MGAL_10B049408 (Ras-related protein Rab-35), Mytilus galloprovincialis

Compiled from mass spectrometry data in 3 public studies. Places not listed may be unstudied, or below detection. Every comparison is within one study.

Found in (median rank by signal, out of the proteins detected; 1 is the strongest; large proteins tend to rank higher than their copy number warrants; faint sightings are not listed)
hemocytes [#360 of 1100 (1 study)]
oocytes [#930 of 2700 (1 study)]
gill [#1100 of 3600 (1 study)]